# carA (Carbamoyl phosphate synthase small chain), Akkermansia muciniphila [B2URJ0]

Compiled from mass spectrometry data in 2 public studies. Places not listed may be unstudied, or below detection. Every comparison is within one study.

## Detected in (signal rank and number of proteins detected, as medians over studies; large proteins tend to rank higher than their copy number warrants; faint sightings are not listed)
* feces (Mus musculus with Bacteroides caecimuris with Akkermansia muciniphila) | #2700 of 3900 (1 study)

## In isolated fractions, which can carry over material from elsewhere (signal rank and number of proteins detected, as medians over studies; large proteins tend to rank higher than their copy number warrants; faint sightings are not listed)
* cultured cells, EV-free supernatant | #300 of 1000 (1 study)

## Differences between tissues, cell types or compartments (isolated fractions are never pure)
* extracellular vesicles vs EV-free supernatant [secreted fractions of Akkermansia muciniphila culture medium]: 13x lower (n=3)